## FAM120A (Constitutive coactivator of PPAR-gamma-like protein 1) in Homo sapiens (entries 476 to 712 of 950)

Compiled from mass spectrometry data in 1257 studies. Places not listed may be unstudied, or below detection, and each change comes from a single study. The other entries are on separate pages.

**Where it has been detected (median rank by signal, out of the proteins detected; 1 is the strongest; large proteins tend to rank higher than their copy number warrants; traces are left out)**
limbal epithelial stem cells [#1400 of 4100 (1 study)]
HBLAK cells [#1000 of 2400 (1 study)]
Ramos cells [#1600 of 5500 (4 studies, 1400 to 2700)]
A673 cells [#1600 of 5900 (2 studies, 1500 to 1800)]
Calu-3 cells [#1800 of 7400 (2 studies, 1800 to 1900)]
293T cells (Homo sapiens with Severe acute respiratory syndrome coronavirus 2) [#1900 of 7600 (1 study)]
trophoblast stem cells [#1500 of 5200 (2 studies, 630 to 2500)]
HEK293A cells [#1400 of 4400 (1 study)]
PC-3 and PC-3M cells [#1100 of 2600 (1 study)]
THP-1 macrophages (Homo sapiens with Vaccinia virus) [#1800 of 7200 (1 study)]
NB4 cells [#1500 of 4900 (2 studies, 1300 to 1700)]
ileal surface epithelium [#700 of 1100 (1 study)]
CD8+ T cells [#960 of 2000 (2 studies, 900 to 1000)]
THP-1 macrophages [#1600 of 5200 (8 studies, middle half 1400 to 1900)]
HD-MB03 cells [#1400 of 4300 (2 studies, 510 to 2300)]
NUGC-4 cells [#1000 of 2300 (1 study)]
thymus [#1200 of 3100 (1 study)]
oral squamous cell carcinoma [#1500 of 4600 (1 study)]
HEK293 cells [#1700 of 6100 (43 studies, middle half 1100 to 2500)]
neuroepithelial stem cells [#1200 of 3200 (1 study)]
mature monocyte-derived dendritic cells (Homo sapiens with human herpesvirus 2) [#1300 of 3800 (1 study)]
HFE145 cells [#1100 of 2400 (1 study)]
PEO1 cells [#1700 of 6300 (1 study)]
OVCAR-8 cells [#1400 of 4100 (2 studies, 1200 to 1700)]
low-density neutrophils [#1200 of 3200 (1 study)]
Caco-2 cells [#1700 of 6000 (4 studies, 1300 to 2400)]
MDA-MB-415 cells [#1400 of 4000 (1 study)]
epidermis of skin equivalent [#1300 of 3700 (1 study)]
premotor cortex [#1300 of 3700 (1 study)]
U2OS cells [#1800 of 6400 (15 studies, middle half 1300 to 2000)]
chronic lymphocytic leukemia cells [#1400 of 3800 (3 studies, 660 to 1700)]
SCC-25 cells [#1300 of 3300 (1 study)]
CFPAC-1 cells [#1100 of 2300 (1 study)]
ES-2 cells [#1500 of 4800 (1 study)]
mobilized peripheral blood CD34+ cells [#2000 of 8300 (1 study)]
HEK293T cells [#1600 of 5400 (44 studies, middle half 1400 to 2200)]
HMC3 cells [#2000 of 8100 (2 studies, 1900 to 2100)]
LX-2 cells [#1900 of 7300 (2 studies, 1500 to 2300)]
451Lu cells [#1400 of 4000 (1 study)]
THP-1 cells [#1600 of 4800 (17 studies, middle half 1200 to 1800)]
breast cell lines [#1100 of 2300 (1 study)]
AC16 cells [#1800 of 6500 (2 studies, 1600 to 2000)]
hepatocyte spheroids [#1300 of 3200 (3 studies, 1100 to 1700)]
H292 cells [#930 of 1700 (1 study)]
choroid plexus organoids [#1800 of 6300 (1 study)]
adrenal gland [#1800 of 6300 (3 studies, 1600 to 2000)]
HT-1080 cells [#1600 of 4600 (4 studies, 770 to 1900)]
skull bone marrow [#1500 of 4300 (1 study)]
intestinal organoid monolayers (Homo sapiens with microbial community) [#1800 of 6300 (1 study)]
THP-1 cells (Homo sapiens with Mycobacterium marinum) [#1300 of 3100 (1 study)]
subcutaneous adipose tissue [#1400 of 3900 (3 studies, 940 to 3000)]
CaOV3 cells [#1600 of 5000 (1 study)]
monocytes [#1200 of 2900 (4 studies, 810 to 1500)]
WM-266-4 cells [#1100 of 2500 (1 study)]
prostate tumor xenograft [#900 of 1500 (1 study)]
MKN45 cells [#1100 of 2400 (1 study)]
meningioma [#930 of 1600 (2 studies, 720 to 1100)]
A431 cells [#2100 of 7900 (3 studies, 1600 to 2800)]
pelvis bone marrow [#1700 of 5500 (1 study)]
ME-1 cells [#1800 of 5800 (1 study)]
colon submucosa/wall [#1300 of 3000 (1 study)]
liver microtissues [#840 of 1300 (1 study)]
cerebral cortex [#1700 of 5500 (5 studies, 1400 to 3500)]
primary hepatocytes [#1700 of 5400 (2 studies, 1500 to 1900)]
hippocampus [#1500 of 4200 (3 studies, 1300 to 1600)]
MKN cells [#1100 of 2200 (1 study)]
ascending colon [#1100 of 2300 (1 study)]
SEM cells [#2100 of 8100 (1 study)]
adipocytes [#1400 of 3700 (2 studies, 610 to 2300)]
skin mast cells [#1300 of 2900 (1 study)]
BLM cells [#2100 of 7700 (1 study)]
HCT-15 cells [#1700 of 5400 (1 study)]
bronchoalveolar lavage fluid [#1400 of 3300 (2 studies, 1100 to 1600)]
tonsil [#1700 of 5000 (1 study)]
SH-SY5Y cells [#2100 of 7500 (13 studies, middle half 1500 to 2300)]
HSMM-C3 cells [#1500 of 4100 (1 study)]
MKL-1 cells (Homo sapiens with Merkel cell polyomavirus) [#1500 of 3900 (1 study)]
MEG-01 cells [#2000 of 7300 (2 studies, 1800 to 2300)]
induced neurons [#2100 of 7600 (3 studies, 1800 to 4600)]
mural thrombus [#1000 of 1700 (1 study)]
visceral adipose tissue [#1200 of 2400 (2 studies, 970 to 1400)]
92-1 cells [#1300 of 2900 (1 study)]
left atrium [#1800 of 5300 (1 study)]
OVSAHO cells [#1700 of 5000 (1 study)]
melanoma tumor [#1300 of 2700 (1 study)]
WaGa cells (Homo sapiens with Merkel cell polyomavirus) [#1600 of 4200 (1 study)]
HMEC-1 cells [#1400 of 3300 (1 study)]
NIH:OVCAR-3 cells [#1700 of 4900 (1 study)]
NT2 cells [#1900 of 6100 (2 studies, 400 to 3400)]
NLF cells [#1500 of 3600 (1 study)]
adipose tissue mast cells [#1400 of 3000 (1 study)]
293T cells [#1800 of 5400 (2 studies)]
adipose-derived stem cells [#1400 of 3100 (1 study)]
JHOC-5 cells [#2100 of 6900 (2 studies, 1800 to 2400)]
Caco-2 cells (Homo sapiens with Severe acute respiratory syndrome coronavirus 2) [#1800 of 5100 (4 studies, 960 to 2500)]
glomeruli [#1000 of 1600 (3 studies, 490 to 1100)]
exocrine pancreas parenchyma [#1200 of 2500 (1 study)]
placental villi (Homo sapiens with Zika virus) [#1400 of 3200 (1 study)]
HCC1937 cells [#1600 of 4100 (1 study)]
CHLA-266 cells [#1300 of 2700 (1 study)]
rectal cancer [#1600 of 4000 (1 study)]
internal thoracic artery endothelial cells [#1400 of 3000 (1 study)]
HMy2.C1R cells [#2200 of 7700 (1 study)]
olfactory neuroepithelial cells [#1400 of 2900 (1 study)]
microglia [#2200 of 7200 (1 study)]
hTERT-BJ-5ta fibroblasts [#1200 of 2300 (1 study)]
epidermis [#1300 of 2400 (2 studies, 1200 to 1300)]
sperm [#1700 of 4500 (4 studies, 630 to 2600)]
HFE cells [#1000 of 1700 (1 study)]
bile duct [#1700 of 4600 (1 study)]
LPS141 cells [#2100 of 6600 (1 study)]
soleus muscle [#1800 of 4700 (2 studies, 550 to 3000)]
skull [#1800 of 5100 (1 study)]
bone marrow mesenchymal progenitor cells [#1500 of 3500 (1 study)]
SeAx cells [#1500 of 3500 (1 study)]
Expi293F cells [#1500 of 3400 (1 study)]
colon cancer cells [#2000 of 6100 (1 study)]
ReN-derived astrocytes [#1200 of 2300 (1 study)]
lung adenocarcinoma cells [#2200 of 7100 (2 studies, 890 to 3500)]
placental villi [#1500 of 3200 (1 study)]
H1688 cells [#1200 of 2200 (1 study)]
coronary artery endothelial cells [#1800 of 4700 (3 studies, 1500 to 2700)]
CD8+ T cell clones [#1400 of 2800 (1 study)]
HK-2 cells [#1800 of 4600 (2 studies, 1600 to 2000)]
interventricular septum [#1900 of 5400 (1 study)]
SK-N-SH cells (Homo sapiens with Japanese encephalitis virus) [#1500 of 3200 (1 study)]
podocytes [#1400 of 2700 (2 studies, 1100 to 1600)]
SK-N-SH cells (Homo sapiens with West Nile virus) [#1500 of 3200 (1 study)]
HSC-6 cells [#1500 of 3200 (1 study)]
femoral artery [#1600 of 3600 (1 study)]
skin [#1600 of 3600 (8 studies, middle half 1400 to 2000)]
SK-N-SH cells [#1500 of 3300 (1 study)]
uterine fluid [#1300 of 2400 (1 study)]
acute myeloid leukemia cells [#1700 of 4300 (1 study)]
skeletal muscle fibers [#1300 of 2400 (1 study)]
MDA-MB-435 cells [#1200 of 2000 (1 study)]
skin organoid epidermis [#2300 of 7100 (1 study)]
HepG2 cells [#2100 of 6000 (20 studies, middle half 1700 to 2800)]
entorhinal cortex [#1900 of 4800 (1 study)]
distal colon [#1100 of 1600 (1 study)]
hippocampal graft (Homo sapiens with Mus musculus) [#2400 of 7600 (1 study)]
iPSC-derived myoblasts [#2000 of 5700 (1 study)]
thyroid [#1200 of 2100 (2 studies, 980 to 1500)]
C1R cells [#1300 of 2200 (1 study)]
MO3.13 cells [#1500 of 3200 (1 study)]
blood neutrophils [#1700 of 3900 (6 studies, 1400 to 2200)]
PeTa cells [#1700 of 3700 (1 study)]
UM-UC-3 cells [#1800 of 4100 (2 studies, 1700 to 1800)]
NCI-H2030 cells [#2100 of 5600 (2 studies, 1900 to 2200)]
proximal colon [#1100 of 1600 (1 study)]
vertebra [#2100 of 5700 (1 study)]
differentiated neural progenitor cells [#2100 of 5900 (1 study)]
dermis [#1400 of 2500 (2 studies, 1100 to 1600)]
right atrial appendage [#1700 of 3900 (1 study)]
NBL-S cells [#1700 of 3900 (1 study)]
glioblastoma stem cells [#1500 of 2900 (2 studies, 1400 to 1600)]
muscle-tendon tissue [#1500 of 3000 (1 study)]
patient-derived glioblastoma cells [#1800 of 4100 (1 study)]
alveolar type 2 epithelial cells [#1400 of 2600 (1 study)]
HGEK-16 gingival keratinocytes (Homo sapiens with Aggregatibacter actinomycetemcomitans) [#1600 of 3300 (1 study)]
left ventricle [#2000 of 5000 (5 studies, 1500 to 2800)]
keratinocytes [#1800 of 4000 (5 studies, 940 to 2300)]
T-REx-293 cells [#2400 of 7100 (2 studies, 1900 to 2800)]
pelvis [#2100 of 5400 (1 study)]
stem cell-derived cardiomyocyte aggregates [#1800 of 4000 (1 study)]
BE(2)-C cells [#2100 of 5400 (2 studies, 2000 to 2200)]
ACH-3P cells [#1500 of 2600 (1 study)]
platelets [#1700 of 3500 (4 studies, 1500 to 1800)]
infrarenal aorta [#1400 of 2300 (1 study)]
trophectoderm-like cells [#2700 of 8600 (1 study)]
CuFi-5 cells [#1800 of 3700 (1 study)]
HGEK-16 gingival keratinocytes [#1600 of 3100 (1 study)]
cerebral organoids [#2400 of 6800 (5 studies, 1100 to 3700)]
cardiac organoids [#2100 of 5200 (2 studies, 1800 to 2400)]
vertebra bone marrow [#2200 of 5400 (1 study)]
endometrium [#1800 of 4000 (1 study)]
lymph node [#1300 of 2000 (1 study)]
temporal cortex [#2000 of 4800 (2 studies, 1800 to 2200)]
diffuse intrinsic pontine glioma cells [#1700 of 3300 (1 study)]
HepaRG cells [#1400 of 2200 (2 studies, 1300 to 1400)]
SK-MEL-2 cells [#2400 of 6600 (1 study)]
K562 cells [#2300 of 6200 (19 studies, middle half 1900 to 3100)]
prostate [#1500 of 2500 (3 studies, 1100 to 1500)]
esophageal epithelium [#1500 of 2500 (1 study)]
neutrophils [#1600 of 3000 (4 studies, 1400 to 2300)]
iPSC-derived macrophages [#2000 of 4500 (4 studies, 1200 to 3400)]
OMM2.3 cells [#1700 of 3300 (1 study)]
HGEK-16 gingival keratinocytes (Homo sapiens with Aggregatibacter aphrophilus) [#1700 of 3300 (1 study)]
H1299 cells [#2600 of 7300 (3 studies, 1700 to 2600)]
LN-229 cells [#1600 of 2900 (1 study)]
NCI-H292 cells [#1400 of 2000 (1 study)]
triple-negative breast cancer cells [#1400 of 2300 (1 study)]
gingival fibroblasts (Homo sapiens with Human alphaherpesvirus 1) [#2200 of 5200 (1 study)]
mitral valve [#1700 of 3000 (1 study)]
sonicate fluid [#1600 of 2700 (1 study)]
differentiated neurons [#1700 of 3200 (1 study)]
MUTZ-3 cells [#2000 of 4200 (1 study)]
cytotrophoblast progenitor cells [#1700 of 2900 (1 study)]
LN-18 cells [#1500 of 2300 (1 study)]
myotubes [#1600 of 2500 (3 studies, 1100 to 1700)]
gingival crevicular fluid (Homo sapiens with microbial community) [#1500 of 2500 (1 study)]
pancreatic duct-like organoids [#2200 of 5200 (2 studies, 1800 to 2600)]
iPSC-derived neuronal cells [#2700 of 7600 (1 study)]
dorsolateral prefrontal cortex [#1700 of 2800 (1 study)]
A2780 cells [#2700 of 7300 (3 studies, 2000 to 3500)]
olfactory mucosa [#1800 of 3300 (1 study)]
urinary bladder [#2100 of 4600 (1 study)]
cardiac microtissues [#1700 of 2800 (1 study)]
circulating osteoprogenitor cells [#1700 of 2900 (1 study)]
skeletal muscle [#2100 of 4400 (4 studies, 1400 to 2400)]
embryonic stem cells [#2700 of 7200 (5 studies, 1800 to 3900)]
hESC-derived organoids [#2700 of 7200 (1 study)]
HFF cells infected with parasites (Toxoplasma gondii with Homo sapiens) [#2000 of 4000 (1 study)]
HGEK-16 gingival keratinocytes (Homo sapiens with Aggregatibacter aphrophilus with Aggregatibacter actinomycetemcomitans) [#1800 of 3300 (1 study)]
BeWo b30 cells [#2000 of 4000 (1 study)]
umbilical cord blood [#1500 of 2200 (1 study)]
LGG275 astrocytoma cells [#2400 of 5300 (1 study)]
heart [#2100 of 4300 (2 studies, 2100 to 2200)]
bone marrow leukemic blasts [#1500 of 2200 (1 study)]
SupT1 cells [#1600 of 2300 (1 study)]
high-grade glioma [#1900 of 3500 (2 studies, 1500 to 2300)]
cortical organoids [#2300 of 4900 (3 studies, 1400 to 2600)]
kidney organoids [#2200 of 4200 (1 study)]
Mast97 cells [#3100 of 8700 (1 study)]
temporal artery [#2200 of 4200 (1 study)]
myocardium [#2600 of 6000 (1 study)]
Panc-1 cells [#2800 of 7200 (4 studies, 2100 to 3000)]
MAST109 cells [#3100 of 8700 (1 study)]
induced pluripotent stem cells [#3000 of 7700 (14 studies, middle half 2300 to 3500)]
H460 cells [#2300 of 4800 (2 studies, 1100 to 3600)]
iPSC-derived midbrain progenitor cells [#2800 of 6700 (1 study)]
frontal cortex [#2600 of 5500 (2 studies, 2500 to 2600)]
anterior lens capsule [#2600 of 5500 (1 study)]
HepAD38 cells [#2300 of 4400 (1 study)]
iPSC-derived cardiac cells [#2900 of 6800 (1 study)]
neural progenitor cells [#3000 of 7300 (3 studies, 3000 to 3100)]
SK-N-BE(2)-C cells [#2400 of 4700 (1 study)]